**Bacillus subtilis glvA (Maltose-6'-phosphate glucosidase)**

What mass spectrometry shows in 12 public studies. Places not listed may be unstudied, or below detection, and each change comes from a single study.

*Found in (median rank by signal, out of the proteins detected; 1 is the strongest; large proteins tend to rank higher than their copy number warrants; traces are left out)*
- cultured cells  #940 of 1700 (8 studies, middle half 290 to 1000)
- pellicle biofilm  #1200 of 2500 (1 study)
- spores and germinating cells  #990 of 1500 (1 study)
- spores  #1100 of 1800 (1 study)

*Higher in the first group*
- Bacillus subtilis PY79 wild-type cells | 3% ethanol (60 min) vs untreated | 1.8-fold (n=3)
- Bacillus subtilis cultures grown in LB medium at 37 °C | 60 min at 54 °C vs before heat shock, wild type | 6-fold (n=3)
- Bacillus subtilis cultures grown in LB medium at 37 °C | 60 min at 54 °C vs before heat shock, ymcA deletion | 3.9-fold (n=3)
- Bacillus subtilis cultures grown in LB medium at 37 °C | ymcA deletion vs wild type, before heat shock | 2.4-fold (n=3)
- Bacillus subtilis 168 cells grown in LB | transition phase vs late exponential phase, wild type | 7.8-fold (n=4)
- Bacillus subtilis 168 cells grown in LB | transition phase vs late exponential phase, ymcA deletion | 2.2-fold (n=4)
- Bacillus subtilis 168 cells grown in LB | transition phase vs late exponential phase, (p)ppGpp0 mutant | 1.8-fold (n=4)
- Bacillus subtilis 168 cells grown in LB | transition phase vs late exponential phase, (p)ppGpp0 ymcA double mutant | 1.7-fold (n=4)
- Bacillus subtilis 168 cells grown in LB | ymcA deletion vs wild type, late exponential phase | 2.1-fold (n=4)
- pellicle biofilm of Bacillus subtilis NCIB 3610 | 20 h vs 8 h of biofilm growth | 1.9-fold (n=3)
- pellicle biofilm of Bacillus subtilis NCIB 3610 | 32 h vs 8 h of biofilm growth | 3.1-fold (n=3)

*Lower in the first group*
- crude membrane fraction of Bacillus subtilis 168 carrying pRAG3::isaA grown in LB medium | subtilin-induced IsaA production (2 h) vs non-induced | quantified only in non-induced (n=3)